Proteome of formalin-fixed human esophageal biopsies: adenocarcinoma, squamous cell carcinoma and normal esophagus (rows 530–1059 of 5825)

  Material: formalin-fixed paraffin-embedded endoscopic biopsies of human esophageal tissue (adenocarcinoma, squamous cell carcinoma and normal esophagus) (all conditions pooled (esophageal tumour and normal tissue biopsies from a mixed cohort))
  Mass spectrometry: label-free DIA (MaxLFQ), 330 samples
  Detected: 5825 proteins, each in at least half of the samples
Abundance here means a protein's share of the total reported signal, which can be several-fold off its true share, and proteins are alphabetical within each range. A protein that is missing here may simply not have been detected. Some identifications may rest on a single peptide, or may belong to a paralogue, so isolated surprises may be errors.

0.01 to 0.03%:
Alpha-2-macroglobulin-like protein 1 (A2ML1); ATP-binding cassette sub-family E member 1 (ABCE1); 3-ketoacyl-CoA thiolase, mitochondrial (ACAA2); Medium-chain specific acyl-CoA dehydrogenase, mitochondrial (ACADM); Acetyl-CoA acetyltransferase, cytosolic (ACAT2); Alpha-centractin (ACTR1A); Alcohol dehydrogenase class-3 (ADH5); Adenosine kinase (ADK); Apoptosis-inducing factor 1, mitochondrial (AIFM1); Aldo-keto reductase family 1 member A1 (AKR1A1); Aldo-keto reductase family 1 member C3 (AKR1C3); Aldehyde dehydrogenase family 16 member A1 (ALDH16A1); Delta-1-pyrroline-5-carboxylate synthase (ALDH18A1); Aldehyde dehydrogenase family 3 member A2 (ALDH3A2); Alpha-aminoadipic semialdehyde dehydrogenase (ALDH7A1); 4-trimethylaminobutyraldehyde dehydrogenase (ALDH9A1); Arachidonate 5-lipoxygenase-activating protein (ALOX5AP); THO complex subunit 4 (ALYREF); Protein AMBP (AMBP).
Acidic leucine-rich nuclear phosphoprotein 32 family member A (ANP32A); Acidic leucine-rich nuclear phosphoprotein 32 family member B (ANP32B); Aminopeptidase N (ANPEP); Amine oxidase [copper-containing] 3 (AOC3); AP-1 complex subunit beta-1 (AP1B1); AP-1 complex subunit gamma-1 (AP1G1); AP-2 complex subunit alpha-1 (AP2A1); AP-2 complex subunit mu (AP2M1); AP-2 complex subunit sigma (AP2S1); AP-3 complex subunit beta-1 (AP3B1); Serum amyloid P-component (APCS); DNA repair nuclease/redox regulator APEX1 (APEX1); Apolipoprotein A-IV (APOA4); Coatomer subunit delta (ARCN1); ADP-ribosylation factor 6 (ARF6); ADP-ribosylation factor GTPase-activating protein 2 (ARFGAP2); ADP-ribosylation factor-like protein 8B (ARL8B); Actin-related protein 2/3 complex subunit 1B (ARPC1B); Actin-related protein 2/3 complex subunit 2 (ARPC2).
Acid ceramidase (ASAH1); ATPase family AAA domain-containing protein 3A (ATAD3A); Bifunctional purine biosynthesis protein ATIC (ATIC); Atlastin-3 (ATL3); Sarcoplasmic/endoplasmic reticulum calcium ATPase 2 (ATP2A2); ATP synthase F(1) complex subunit delta, mitochondrial (ATP5F1D); ATP synthase F(0) complex subunit e, mitochondrial (ATP5ME); V-type proton ATPase subunit d 1 (ATP6V0D1); V-type proton ATPase catalytic subunit A (ATP6V1A); V-type proton ATPase subunit E 1 (ATP6V1E1); Zinc-alpha-2-glycoprotein (AZGP1); Beta-2-microglobulin (B2M); Large proline-rich protein BAG6 (BAG6); Biglycan (BGN); Biliverdin reductase A (BLVRA); Flavin reductase (NADPH) (BLVRB); Bactericidal permeability-increasing protein (BPI); Mitotic checkpoint protein BUB3 (BUB3); eIF5-mimic protein 1 (BZW2).
Complement C1q subcomponent subunit C (C1QC); Complement C4-B (C4B); C4b-binding protein alpha chain (C4BPA); Complement component C9 (C9); Calumenin (CALU); Cathelicidin antimicrobial peptide (CAMP); Cullin-associated NEDD8-dissociated protein 1 (CAND1); Calpain-2 catalytic subunit (CAPN2); Cysteine--tRNA ligase, cytoplasmic (CARS1); Calpastatin (CAST); Caveolae-associated protein 3 (CAVIN3); Chromobox protein homolog 3 (CBX3); Cell cycle and apoptosis regulator protein 2 (CCAR2); T-complex protein 1 subunit beta (CCT2); T-complex protein 1 subunit epsilon (CCT5); T-complex protein 1 subunit zeta (CCT6A); CD9 antigen (CD9); Hsp90 co-chaperone Cdc37 (CDC37); Cadherin-1 (CDH1).
Complement factor B (CFB); Complement factor H (CFH); Chondroadherin-like protein (CHADL); MICOS complex subunit MIC19 (CHCHD3); Charged multivesicular body protein 2a (CHMP2A); Charged multivesicular body protein 4b (CHMP4B); Calcineurin B homologous protein 1 (CHP1); CDGSH iron-sulfur domain-containing protein 2 (CISD2); Creatine kinase B-type (CKB); Calcium-activated chloride channel regulator 4 (CLCA4); Clathrin interactor 1 (CLINT1); Clusterin (CLU); Calponin-3 (CNN3); Collagen alpha-1(XV) chain (COL15A1); Collagen alpha-1(IV) chain (COL4A1); Collagen alpha-3(V) chain (COL5A3); Collagen alpha-1(VII) chain (COL7A1); Procollagen galactosyltransferase 1 (COLGALT1); Coatomer subunit epsilon (COPE).
Coatomer subunit gamma-1 (COPG1); Coactosin-like protein (COTL1); Cytochrome c oxidase subunit 7A2, mitochondrial (COX7A2); Ceruloplasmin (CP); Mast cell carboxypeptidase A (CPA3); Copine-1 (CPNE1); Cellular retinoic acid-binding protein 2 (CRABP2); Exportin-2 (CSE1L); Casein kinase I isoform alpha (CSNK1A1); C-terminal-binding protein 2 (CTBP2); Catenin delta-1 (CTNND1); Cathepsin B (CTSB); Cathepsin Z (CTSZ); Src substrate cortactin (CTTN); NADPH oxidase 2 (CYBB); Cytochrome c1, heme protein, mitochondrial (CYC1); Cytoplasmic FMR1-interacting protein 1 (CYFIP1); Acyl-CoA-binding protein (DBI); Drebrin-like protein (DBNL).
Decorin (DCN); Dynactin subunit 2 (DCTN2); L-xylulose reductase (DCXR); DNA damage-binding protein 1 (DDB1); ATP-dependent RNA helicase DDX1 (DDX1); Nucleolar RNA helicase 2 (DDX21); Probable ATP-dependent RNA helicase DDX23 (DDX23); Probable ATP-dependent RNA helicase DDX6 (DDX6); 2,4-dienoyl-CoA reductase [(3E)-enoyl-CoA-producing], mitochondrial (DECR1); ATP-dependent RNA helicase DHX15 (DHX15); Protein diaphanous homolog 1 (DIAPH1); H/ACA ribonucleoprotein complex subunit DKC1 (DKC1); Dihydrolipoyl dehydrogenase, mitochondrial (DLD); DnaJ homolog subfamily B member 1 (DNAJB1); DnaJ homolog subfamily B member 11 (DNAJB11); Dynamin-1-like protein (DNM1L); Aspartyl aminopeptidase (DNPEP); Dolichol-phosphate mannosyltransferase subunit 1 (DPM1); Dermatopontin (DPT).
Dihydropyrimidinase-related protein 3 (DPYSL3); Desmoglein-3 (DSG3); Destrin (DSTN); Dynein light chain roadblock-type 1 (DYNLRB1); Enoyl-CoA delta isomerase 1, mitochondrial (ECI1); EF-hand domain-containing protein D2 (EFHD2); EH domain-containing protein 4 (EHD4); Eukaryotic translation initiation factor 3 subunit A (EIF3A); Eukaryotic translation initiation factor 3 subunit B (EIF3B); Eukaryotic translation initiation factor 3 subunit E (EIF3E); Eukaryotic translation initiation factor 3 subunit F (EIF3F); Eukaryotic translation initiation factor 3 subunit G (EIF3G); Eukaryotic translation initiation factor 3 subunit H (EIF3H); Eukaryotic translation initiation factor 3 subunit I (EIF3I); Eukaryotic translation initiation factor 3 subunit K (EIF3K); Eukaryotic initiation factor 4A-III (EIF4A3); Eukaryotic translation initiation factor 4 gamma 1 (EIF4G1); Eukaryotic translation initiation factor 4H (EIF4H); ELAV-like protein 1 (ELAVL1).
Echinoderm microtubule-associated protein-like 4 (EML4); Epiplakin (EPPK1); Bifunctional glutamate/proline--tRNA ligase (EPRS1); ERO1-like protein alpha (ERO1A); Endoplasmic reticulum resident protein 29 (ERP29); Eukaryotic peptide chain release factor subunit 1 (ETF1); Electron transfer flavoprotein subunit alpha, mitochondrial (ETFA); Electron transfer flavoprotein subunit beta (ETFB); RNA-binding protein EWS (EWSR1); Junctional adhesion molecule A (F11R); Prothrombin (F2); Phenylalanine--tRNA ligase beta subunit (FARSB); Fatty acid synthase (FASN); IgGFc-binding protein (FCGBP); Fermitin family homolog 3 (FERMT3); Fumarate hydratase, mitochondrial (FH); Four and a half LIM domains protein 2 (FHL2); Peptidyl-prolyl cis-trans isomerase FKBP2 (FKBP2); Peptidyl-prolyl cis-trans isomerase FKBP3 (FKBP3).
Protein flightless-1 homolog (FLII); Flotillin-1 (FLOT1); Flotillin-2 (FLOT2); Fascin (FSCN1); Far upstream element-binding protein 3 (FUBP3); RNA-binding protein FXR1 (FXR1); Ras GTPase-activating protein-binding protein 1 (G3BP1); UDP-glucose 4-epimerase (GALE); H/ACA ribonucleoprotein complex subunit 1 (GAR1); Glycine--tRNA ligase (GARS1); Guanylate-binding protein 6 (GBP6); Gem-associated protein 5 (GEMIN5); ATPase GET3 (GET3); Elongation factor G, mitochondrial (GFM1); Glutamine--fructose-6-phosphate aminotransferase [isomerizing] 1 (GFPT1); GDP-L-fucose synthase (GFUS); Lactoylglutathione lyase (GLO1); GDP-mannose 4,6 dehydratase (GMDS); GMP synthase [glutamine-hydrolyzing] (GMPS).
Guanine nucleotide-binding protein G(i) subunit alpha-3 (GNAI3); Guanine nucleotide-binding protein G(s) subunit alpha isoforms short (GNAS); Aspartate aminotransferase, cytoplasmic (GOT1); Glutathione peroxidase 1 (GPX1); Glutathione synthetase (GSS); Glutathione S-transferase omega-1 (GSTO1); Beta-glucuronidase (GUSB); Hydroxyacyl-coenzyme A dehydrogenase, mitochondrial (HADH); Trifunctional enzyme subunit alpha, mitochondrial (HADHA); Histidine--tRNA ligase, cytoplasmic (HARS1); Hemoglobin subunit delta (HBD); Hepatoma-derived growth factor (HDGF); HLA class I histocompatibility antigen, B alpha chain (HLA-B); HLA class I histocompatibility antigen, C alpha chain (HLA-C); HLA class II histocompatibility antigen, DR alpha chain (HLA-DRA); High mobility group protein B1 (HMGB1); High mobility group protein B2 (HMGB2); Heterogeneous nuclear ribonucleoprotein A0 (HNRNPA0); Heterogeneous nuclear ribonucleoprotein A/B (HNRNPAB).
Heterogeneous nuclear ribonucleoprotein H (HNRNPH1); Heterogeneous nuclear ribonucleoprotein H3 (HNRNPH3); Hemopexin (HPX); 3-hydroxyacyl-CoA dehydrogenase type-2 (HSD17B10); Peroxisomal multifunctional enzyme type 2 (HSD17B4); Isoleucine--tRNA ligase, cytoplasmic (IARS1); Isoleucine--tRNA ligase, mitochondrial (IARS2); Isocitrate dehydrogenase [NAD] subunit alpha, mitochondrial (IDH3A); Immunoglobulin heavy constant gamma 2 (IGHG2); Immunoglobulin heavy constant mu (IGHM); Immunoglobulin heavy variable 3-15 (IGHV3-15); Immunoglobulin heavy variable 3-74 (IGHV3-74); Immunoglobulin kappa variable 3-20 (IGKV3-20); Immunoglobulin kappa variable 3D-11 (IGKV3D-11/IGKV3-11); Immunoglobulin lambda-like polypeptide 5 (IGLL5); Interleukin enhancer-binding factor 3 (ILF3); Scaffold protein ILK (ILK); MICOS complex subunit MIC60 (IMMT); Interferon regulatory factor 2-binding protein 2 (IRF2BP2).
Ubiquitin-like protein ISG15 (ISG15); Integrin alpha-3 (ITGA3); Integrin alpha-M (ITGAM); Integrin beta-1 (ITGB1); Integrin beta-4 (ITGB4); Integrin beta-5 (ITGB5); Inter-alpha-trypsin inhibitor heavy chain H1 (ITIH1); Inter-alpha-trypsin inhibitor heavy chain H2 (ITIH2); Inter-alpha-trypsin inhibitor heavy chain H4 (ITIH4); Lysine--tRNA ligase (KARS1); BTB/POZ domain-containing protein KCTD12 (KCTD12); Kinesin-1 heavy chain (KIF5B); Importin subunit beta-1 (KPNB1); GTPase KRas (KRAS); Keratin, type I cytoskeletal 15 (KRT15); Keratin, type I cytoskeletal 20 (KRT20); Keratin, type II cytoskeletal 78 (KRT78); Ladinin-1 (LAD1); Laminin subunit alpha-3 (LAMA3).
Laminin subunit alpha-4 (LAMA4); Laminin subunit beta-1 (LAMB1); Laminin subunit beta-3 (LAMB3); Laminin subunit gamma-1 (LAMC1); Cytosol aminopeptidase (LAP3); Leucine--tRNA ligase, cytoplasmic (LARS1); LIM and SH3 domain protein 1 (LASP1); Neutrophil gelatinase-associated lipocalin (LCN2); LIM domain and actin-binding protein 1 (LIMA1); Protein lin-7 homolog C (LIN7C); Vesicular integral-membrane protein VIP36 (LMAN2); Lon protease homolog, mitochondrial (LONP1); Lipoma-preferred partner (LPP); Leucine-rich repeat-containing protein 47 (LRRC47); U6 snRNA-associated Sm-like protein LSm3 (LSM3); Putative RNA-binding protein Luc7-like 2 (LUC7L2); Tyrosine-protein kinase Lyn (LYN); Protein mago nashi homolog (MAGOH/MAGOHB); Dolichyl-diphosphooligosaccharide--protein glycosyltransferase subunit MAGT1 (MAGT1).
Amine oxidase [flavin-containing] A (MAOA); Mitogen-activated protein kinase 1 (MAPK1); Mitogen-activated protein kinase 14 (MAPK14); Matrin-3 (MATR3); DNA replication licensing factor MCM3 (MCM3); Malignant T-cell-amplified sequence 1 (MCTS1); Calcium uniporter protein, mitochondrial (MCU); NAD-dependent malic enzyme, mitochondrial (ME2); Microfibril-associated glycoprotein 4 (MFAP4); Malectin (MLEC); Matrix metalloproteinase-9 (MMP9); Myeloid cell nuclear differentiation antigen (MNDA); Mannosyl-oligosaccharide glucosidase (MOGS); Large ribosomal subunit protein bL12m (MRPL12); ATP synthase F(0) complex subunit a (MT-ATP6); Mitochondrial carrier homolog 2 (MTCH2); Protein LYRIC (MTDH); C-1-tetrahydrofolate synthase, cytoplasmic (MTHFD1); Mucin-1 (MUC1).
Interferon-induced GTP-binding protein Mx1 (MX1); Myeloid-associated differentiation marker (MYADM); Myosin light chain kinase, smooth muscle (MYLK); Unconventional myosin-Ib (MYO1B); Myoferlin (MYOF); Marginal zone B- and B1-cell-specific protein (MZB1); Nascent polypeptide-associated complex subunit alpha, muscle-specific form (NACA); Nucleosome assembly protein 1-like 4 (NAP1L4); Nicotinate phosphoribosyltransferase (NAPRT); Asparagine--tRNA ligase, cytoplasmic (NARS1); Nuclear autoantigenic sperm protein (NASP); Nicastrin (NCSTN); NADH dehydrogenase [ubiquinone] 1 alpha subcomplex subunit 13 (NDUFA13); NADH dehydrogenase [ubiquinone] 1 alpha subcomplex subunit 2 (NDUFA2); NADH dehydrogenase [ubiquinone] 1 alpha subcomplex subunit 8 (NDUFA8); NADH dehydrogenase [ubiquinone] 1 beta subcomplex subunit 4 (NDUFB4); NADH dehydrogenase [ubiquinone] iron-sulfur protein 2, mitochondrial (NDUFS2); NADH dehydrogenase [ubiquinone] flavoprotein 1, mitochondrial (NDUFV1); Na(+)/H(+) exchange regulatory cofactor NHE-RF1 (NHERF1).
Protein Niban 2 (NIBAN2); Nidogen-1 (NID1); Nidogen-2 (NID2); Protein NipSnap homolog 2 (NIPSNAP2); Nicotinamide N-methyltransferase (NNMT); Nucleolar protein 56 (NOP56); Puromycin-sensitive aminopeptidase (NPEPPS); NAD(P)H dehydrogenase [quinone] 1 (NQO1); Vesicle-fusing ATPase (NSF); Nucleobindin-1 (NUCB1); Cleavage and polyadenylation specificity factor subunit 5 (NUDT21); OCIA domain-containing protein 1 (OCIAD1); 2-oxoglutarate dehydrogenase complex component E1 (OGDH); Mimecan (OGN); Obg-like ATPase 1 (OLA1); Olfactomedin-4 (OLFM4); Alpha-1-acid glycoprotein 1 (ORM1); Osteoclast-stimulating factor 1 (OSTF1); Ubiquitin thioesterase OTUB1 (OTUB1).
Polyadenylate-binding protein 4 (PABPC4); Polyadenylate-binding protein 2 (PABPN1); Platelet-activating factor acetylhydrolase IB subunit alpha1 (PAFAH1B3); Bifunctional phosphoribosylaminoimidazole carboxylase/phosphoribosylaminoimidazole succinocarboxamide synthetase (PAICS); Palladin (PALLD); Protein-L-isoaspartate(D-aspartate) O-methyltransferase (PCMT1); Proliferating cell nuclear antigen (PCNA); Prenylcysteine oxidase 1 (PCYOX1); Programmed cell death protein 10 (PDCD10); Pyruvate dehydrogenase E1 component subunit alpha, somatic form, mitochondrial (PDHA1); Pyruvate dehydrogenase E1 component subunit beta, mitochondrial (PDHB); Protein disulfide-isomerase A6 (PDIA6); PDZ and LIM domain protein 4 (PDLIM4); PDZ and LIM domain protein 5 (PDLIM5); Pyridoxal-dependent decarboxylase domain-containing protein 1 (PDXDC1); Prefoldin subunit 2 (PFDN2); ATP-dependent 6-phosphofructokinase, platelet type (PFKP); Gastricsin (PGC); Phosphoglucomutase-1 (PGM1).
Phosphopentomutase (PGM2); Membrane-associated progesterone receptor component 1 (PGRMC1); D-3-phosphoglycerate dehydrogenase (PHGDH); Phosphatidylinositol-binding clathrin assembly protein (PICALM); Plakophilin-3 (PKP3); 5'-3' exonuclease PLD3 (PLD3); Multifunctional procollagen lysine hydroxylase and glycosyltransferase LH3 (PLOD3); Protein PML (PML); Purine nucleoside phosphorylase (PNP); Protein POF1B (POF1B); NADPH--cytochrome P450 reductase (POR); Inorganic pyrophosphatase (PPA1); Inorganic pyrophosphatase 2, mitochondrial (PPA2); Protein phosphatase 3 catalytic subunit alpha (PPP3CA); cAMP-dependent protein kinase type II-alpha regulatory subunit (PRKAR2A); Protein arginine N-methyltransferase 1 (PRMT1); Pre-mRNA-processing factor 19 (PRPF19); Pre-mRNA-processing-splicing factor 8 (PRPF8); Proteasome subunit alpha type-2 (PSMA2).
Proteasome subunit alpha type-4 (PSMA4); Proteasome subunit alpha type-5 (PSMA5); Proteasome subunit alpha type-6 (PSMA6); Proteasome subunit beta type-1 (PSMB1); Proteasome subunit beta type-2 (PSMB2); Proteasome subunit beta type-3 (PSMB3); Proteasome subunit beta type-4 (PSMB4); Proteasome subunit beta type-6 (PSMB6); Proteasome subunit beta type-7 (PSMB7); Proteasome subunit beta type-8 (PSMB8); 26S proteasome regulatory subunit 7 (PSMC2); 26S proteasome regulatory subunit 6B (PSMC4); 26S proteasome regulatory subunit 8 (PSMC5); 26S proteasome non-ATPase regulatory subunit 13 (PSMD13); 26S proteasome non-ATPase regulatory subunit 2 (PSMD2); 26S proteasome non-ATPase regulatory subunit 3 (PSMD3); 26S proteasome non-ATPase regulatory subunit 5 (PSMD5); 26S proteasome non-ATPase regulatory subunit 8 (PSMD8); 26S proteasome non-ATPase regulatory subunit 9 (PSMD9).
Apoptosis-associated speck-like protein containing a CARD (PYCARD); Glutamine--tRNA ligase (QARS1); Ras-related protein Rab-14 (RAB14); Ras-related protein Rab-18 (RAB18); Ras-related protein Rab-25 (RAB25); Ras-related protein Rab-2A (RAB2A); Ras-related protein Rab-35 (RAB35); UV excision repair protein RAD23 homolog B (RAD23B); DNA repair protein RAD50 (RAD50); Ras-related protein Ral-B (RALB); Arginine--tRNA ligase, cytoplasmic (RARS1); Histone-binding protein RBBP4 (RBBP4); RNA-binding protein 14 (RBM14); RNA-binding protein 3 (RBM3); RNA-binding protein 39 (RBM39); RNA-binding protein 47 (RBM47); RNA-binding protein 8A (RBM8A); Regulator of chromosome condensation (RCC1); Protein RCC2 (RCC2).
Reticulocalbin-1 (RCN1); ATP-dependent DNA helicase Q1 (RECQL); Aminopeptidase B (RNPEP); RNA-binding protein with serine-rich domain 1 (RNPS1); Large ribosomal subunit protein uL5 (RPL11); Large ribosomal subunit protein uL13 (RPL13A); Large ribosomal subunit protein eL14 (RPL14); Large ribosomal subunit protein eL18 (RPL18); Large ribosomal subunit protein uL29 (RPL35); Ribosomal protein eL42-like (RPL36AL); Small ribosomal subunit protein eS12 (RPS12); Small ribosomal subunit protein uS11 (RPS14); Ribosomal L1 domain-containing protein 1 (RSL1D1); RNA-splicing ligase RtcB homolog (RTCB); RNA transcription, translation and transport factor protein (RTRAF); RuvB-like 2 (RUVBL2); Phosphatidylinositol-3-phosphatase SAC1 (SACM1L); Small COPII coat GTPase SAR1B (SAR1B); SAP domain-containing ribonucleoprotein (SARNP).
Serine--tRNA ligase, cytoplasmic (SARS1); Ribosome maturation protein SBDS (SBDS); Lysosome membrane protein 2 (SCARB2); Sciellin (SCEL); Succinate dehydrogenase [ubiquinone] flavoprotein subunit, mitochondrial (SDHA); Succinate dehydrogenase [ubiquinone] iron-sulfur subunit, mitochondrial (SDHB); Signal peptidase complex catalytic subunit SEC11A (SEC11A); Vesicle-trafficking protein SEC22b (SEC22B); Protein transport protein Sec23A (SEC23A); Protein transport protein Sec23B (SEC23B); Protein transport protein Sec31A (SEC31A); Protein transport protein Sec61 subunit alpha isoform 1 (SEC61A1); Protein transport protein Sec61 subunit beta (SEC61B); Septin-7 (SEPTIN7); Septin-9 (SEPTIN9); SERPINE1 mRNA-binding protein 1 (SERBP1); Serpin B5 (SERPINB5); Plasma protease C1 inhibitor (SERPING1); Serpin H1 (SERPINH1).
Splicing factor 3B subunit 1 (SF3B1); Splicing factor 3B subunit 2 (SF3B2); Splicing factor 3B subunit 3 (SF3B3); Adapter SH3BGRL (SH3BGRL); SH3 domain-binding glutamic acid-rich-like protein 3 (SH3BGRL3); Signal-induced proliferation-associated protein 1 (SIPA1); Mitochondrial adenyl nucleotide antiporter SLC25A24 (SLC25A24); SRA stem-loop-interacting RNA-binding protein, mitochondrial (SLIRP); U5 small nuclear ribonucleoprotein 200 kDa helicase (SNRNP200); U1 small nuclear ribonucleoprotein 70 kDa (SNRNP70); U2 small nuclear ribonucleoprotein A' (SNRPA1); Small nuclear ribonucleoprotein Sm D2 (SNRPD2); NHP2-like protein 1 (SNU13); Sorting nexin-3 (SNX3); Superoxide dismutase [Cu-Zn] (SOD1); Signal peptidase complex subunit 2 (SPCS2); Sulfide:quinone oxidoreductase, mitochondrial (SQOR); Proto-oncogene tyrosine-protein kinase Src (SRC); Spermidine synthase (SRM).
Signal recognition particle receptor subunit beta (SRPRB); Serine/arginine repetitive matrix protein 2 (SRRM2); Serrate RNA effector molecule homolog (SRRT); Serine/arginine-rich splicing factor 9 (SRSF9); Lupus La protein (SSB); FACT complex subunit SSRP1 (SSRP1); Hsc70-interacting protein (ST13); Signal transducer and activator of transcription 1-alpha/beta (STAT1); Stimulator of interferon genes protein (STING1); Stathmin (STMN1); Stomatin-like protein 2, mitochondrial (STOML2); Small ubiquitin-related modifier 1 (SUMO1); Surfeit locus protein 4 (SURF4); Synaptogyrin-2 (SYNGR2); Tumor-associated calcium signal transducer 2 (TACSTD2); Transaldolase (TALDO1); Antigen peptide transporter 1 (TAP1); Antigen peptide transporter 2 (TAP2); Threonine--tRNA ligase 1, cytoplasmic (TARS1).
Tubulin-specific chaperone A (TBCA); Transferrin receptor protein 1 (TFRC); Protein-glutamine gamma-glutamyltransferase K (TGM1); Protein-glutamine gamma-glutamyltransferase 2 (TGM2); Protein THEM6 (THEM6); Nucleolysin TIAR (TIAL1); Transmembrane 9 superfamily member 4 (TM9SF4); Translation machinery-associated protein 7 (TMA7); Transmembrane emp24 domain-containing protein 4 (TMED4); Transmembrane emp24 domain-containing protein 7 (TMED7); Transmembrane protein 33 (TMEM33); Tropomodulin-3 (TMOD3); Thioredoxin-related transmembrane protein 1 (TMX1); Protein disulfide-isomerase TMX3 (TMX3); DNA topoisomerase 1 (TOP1); Tumor protein D54 (TPD52L2); Nucleoprotein TPR (TPR); Tryptase beta-2 (TPSB2/TPSAB1); Translationally-controlled tumor protein (TPT1).
Heat shock protein 75 kDa, mitochondrial (TRAP1); Transcription intermediary factor 1-beta (TRIM28); Tetraspanin-8 (TSPAN8); Translocator protein (TSPO); Thiosulfate sulfurtransferase (TST); Tubulin--tyrosine ligase-like protein 12 (TTLL12); Tubulin beta-2A chain (TUBB2A); Tubulin beta-6 chain (TUBB6); Thioredoxin domain-containing protein 12 (TXNDC12); Thioredoxin domain-containing protein 17 (TXNDC17); Thioredoxin-like protein 1 (TXNL1); Thymidine phosphorylase (TYMP); Splicing factor U2AF 65 kDa subunit (U2AF2); Ubiquitin-like modifier-activating enzyme 1 (UBA1); SUMO-conjugating enzyme UBC9 (UBE2I); E3 UFM1-protein ligase 1 (UFL1); Cytochrome b-c1 complex subunit 2, mitochondrial (UQCRC2); Cytochrome b-c1 complex subunit Rieske, mitochondrial (UQCRFS1); General vesicular transport factor p115 (USO1).
Ubiquitin carboxyl-terminal hydrolase 14 (USP14); Ubiquitin carboxyl-terminal hydrolase 5 (USP5); Vesicle-associated membrane protein 8 (VAMP8); Vesicle-associated membrane protein-associated protein A (VAPA); Valine--tRNA ligase (VARS1); Versican core protein (VCAN); Vacuolar protein sorting-associated protein 26A (VPS26A); Vacuolar protein sorting-associated protein 4B (VPS4B); von Willebrand factor (VWF); Actin-binding protein WASF2 (WASF2); Exportin-1 (XPO1); Y-box-binding protein 1 (YBX1); Y-box-binding protein 3 (YBX3); Zinc finger protein 185 (ZNF185); BUB3-interacting and GLEBS motif-containing protein ZNF207 (ZNF207); Zinc finger protein 324A (ZNF324/ZNF324B); Zyxin (ZYX).